== Fhip2b (FHF complex subunit HOOK-interacting protein 2B) in Mus musculus ==

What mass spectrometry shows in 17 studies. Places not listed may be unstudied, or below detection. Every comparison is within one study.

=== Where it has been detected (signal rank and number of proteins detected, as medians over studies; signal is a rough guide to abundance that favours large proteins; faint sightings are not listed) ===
testis — no. 4000 of 8400 (1 study)
midbrain — no. 3400 of 5100 (1 study)
striatum — no. 4100 of 7000 (2 studies, 2900 to 5300)
cortex — no. 4100 of 6700 (1 study)
hippocampus — no. 4300 of 6800 (1 study)
somites — no. 4800 of 7800 (1 study)
adipose tissue — no. 4400 of 6500 (1 study)
embryonic stem cells — no. 4700 of 7200 (2 studies, 4600 to 4800)
posterior presomitic mesoderm — no. 4900 of 7800 (1 study)
anterior presomitic mesoderm — no. 5300 of 7800 (1 study)
hippocampal neurons — no. 5500 of 8000 (1 study)
cortical neurons — no. 5800 of 8600 (1 study)
cerebral cortex — no. 5900 of 8600 (1 study)
brain — no. 6400 of 9700 (2 studies, 6200 to 6700)

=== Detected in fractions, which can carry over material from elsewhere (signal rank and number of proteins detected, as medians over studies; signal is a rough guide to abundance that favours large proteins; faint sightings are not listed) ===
hippocampus, cytosol — no. 2100 of 7800 (1 study)
cerebral cortex, cytosol — no. 2200 of 8200 (1 study)

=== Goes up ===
CDAHFD vs regular chow [liver of mice]: 1.6× (n=6)
postnatal day 10 vs day 5 [oocytes isolated from mouse ovaries]: 2× (n=6)

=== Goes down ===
CD3/CD28 activation for 48 h vs non-stimulated, empty vector [primary CD4+ T cells from mice transduced with an empty vector]: quantified only in Control unstimulated (n=4)